# Rattus norvegicus Asic1, Acid-sensing ion channel 1

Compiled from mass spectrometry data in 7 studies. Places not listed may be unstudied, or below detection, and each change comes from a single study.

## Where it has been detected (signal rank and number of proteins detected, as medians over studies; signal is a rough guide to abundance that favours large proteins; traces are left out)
• spinal cord [#1600 of 3900 (2 studies, 420 to 2900)]
• medial prefrontal cortex [#1800 of 4500 (1 study)]
• lateral septum [#1700 of 3800 (1 study)]
• medial amygdala [#2600 of 4500 (1 study)]
• cerebellum molecular layer [#3000 of 5100 (1 study)]
• neurointermediate lobe of pituitary [#5200 of 7800 (1 study)]